**CTHT_0003740 (glutamine--fructose-6-phosphate transaminase (isomerizing)), Chaetomium thermophilum**

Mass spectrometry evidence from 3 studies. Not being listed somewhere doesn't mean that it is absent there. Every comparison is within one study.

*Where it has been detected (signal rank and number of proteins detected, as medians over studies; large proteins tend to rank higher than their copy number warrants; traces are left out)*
* mycelium [rank 52 of 3700 (1 study)]
* cultured cells [rank 310 of 5000 (1 study)]

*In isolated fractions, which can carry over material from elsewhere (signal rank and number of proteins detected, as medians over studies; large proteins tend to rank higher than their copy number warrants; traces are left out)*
* cultured cells, high-molecular-weight SEC fractions [rank 220 of 3000 (1 study)]